Equus caballus RAB14 – Ras-related protein Rab-14

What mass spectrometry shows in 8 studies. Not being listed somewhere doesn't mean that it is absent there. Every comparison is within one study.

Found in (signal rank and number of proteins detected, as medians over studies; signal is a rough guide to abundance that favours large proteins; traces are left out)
- myofibroblasts | rank 650 of 3200 (1 study)
- deep digital flexor tendon | rank 800 of 3900 (1 study)
- common digital extensor tendon | rank 810 of 3800 (1 study)
- endometrium | rank 600 of 2000 (1 study)
- superficial digital flexor tendon | rank 960 of 4600 (1 study)
- articular cartilage | rank 940 of 3000 (1 study)
- synovial fluid | rank 470 of 670 (1 study)
- right ventricle | rank 1300 of 4600 (1 study)
- left ventricle | rank 1400 of 4500 (1 study)
- right atrium | rank 1600 of 3900 (2 studies, 1200 to 1900)
- left atrium | rank 1700 of 3100 (3 studies, 1200 to 2100)